**SLC35F3 Solute carrier family 35 member F3 in Homo sapiens**

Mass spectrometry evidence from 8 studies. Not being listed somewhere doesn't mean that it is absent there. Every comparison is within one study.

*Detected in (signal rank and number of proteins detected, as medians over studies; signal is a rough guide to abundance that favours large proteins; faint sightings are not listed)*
GAMG cells [#610 of 7400 (1 study)]
Expi293F cells [#710 of 3400 (1 study)]
HaCaT cells [#4800 of 8400 (1 study)]
HEK293 cells [#4700 of 8200 (1 study)]
A549 cells (Homo sapiens with Influenza A virus) [#5800 of 8800 (2 studies, 5600 to 5900)]

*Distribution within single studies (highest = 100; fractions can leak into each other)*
HCC1143 cells 100, SUM149PT cells 79, MDA-MB-157 cells 77, BT-20 cells 71, down to T47D cells 35

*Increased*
human KOLF2.1J iPSCs differentiated into neurons in culture; day 10 of neuronal differentiation vs undifferentiated iPSCs: quantified only in day 10 (n=5)
human KOLF2.1J iPSCs differentiated into neurons in culture; day 14 of neuronal differentiation vs undifferentiated iPSCs: quantified only in day 14 (n=5)
human KOLF2.1J iPSCs differentiated into neurons in culture; day 21 of neuronal differentiation vs undifferentiated iPSCs: quantified only in day 21 (n=5)
human KOLF2.1J iPSCs differentiated into neurons in culture; day 28 of neuronal differentiation vs undifferentiated iPSCs: quantified only in day 28 (n=5)

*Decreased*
human PANC-1 pancreatic carcinoma cells; vvDD-IL2 vaccinia virus infection vs mock: 1.6x (n=4)
human PaTu-8902 pancreatic cancer cells; 500 nM brequinar (7 days) vs DMSO: 2.4x (n=3)
human PaTu-8902 pancreatic cancer cells; 5 uM brequinar (7 days) vs DMSO: 5.7x (n=3)

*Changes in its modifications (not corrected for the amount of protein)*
S405 phosphorylation (Q8IY50): human PANC-1 pancreatic carcinoma cells; vvDD-IL2 vaccinia virus infection vs mock: 1.5x higher (n=4)